== Toxoplasma gondii TGGT1_266960 Tubulin beta chain [A0A125YWG4] ==

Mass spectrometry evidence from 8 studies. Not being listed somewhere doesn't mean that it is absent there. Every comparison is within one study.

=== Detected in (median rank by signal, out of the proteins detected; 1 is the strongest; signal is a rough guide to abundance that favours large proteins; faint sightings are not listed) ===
* cultured cells [#14 of 2600 (1 study)]
* tachyzoites [#19 of 4400 (3 studies, 16 to 150)]

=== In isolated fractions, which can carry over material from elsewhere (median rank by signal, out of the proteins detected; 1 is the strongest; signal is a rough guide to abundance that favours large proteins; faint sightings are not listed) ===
* tachyzoites, cytoskeleton [#8 of 980 (1 study)]
* tachyzoites, vesicle-depleted supernatant [#97 of 510 (1 study)]
* tachyzoites, secreted proteins [#140 of 610 (1 study)]

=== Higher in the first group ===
* cultured human cells; Toxoplasma gondii infection vs uninfected: quantified only in infected (n=6)

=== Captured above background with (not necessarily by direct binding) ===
* streptavidin pull-downs of biotinylated proteins from Toxoplasma gondii RH tachyzoites; TgTEP-TurboID vs wild type, 30 min biotin: 5.1× (n=3)